## RTCA, RNA 3'-terminal phosphate cyclase in Equus caballus

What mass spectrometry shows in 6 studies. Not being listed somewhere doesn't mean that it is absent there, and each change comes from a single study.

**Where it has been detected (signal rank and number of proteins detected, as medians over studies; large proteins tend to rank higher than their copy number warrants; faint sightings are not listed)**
articular cartilage | #310 of 3000 (1 study)
right ventricle | #1000 of 4600 (1 study)
left ventricle | #1000 of 3600 (2 studies, 940 to 1200)
right atrium | #1200 of 3900 (2 studies, 1100 to 1300)
left atrium | #1300 of 3100 (3 studies, 1100 to 1400)
myofibroblasts | #1400 of 3200 (1 study)
common digital extensor tendon | #1900 of 3800 (1 study)
superficial digital flexor tendon | #2200 of 4600 (1 study)
deep digital flexor tendon | #2200 of 3900 (1 study)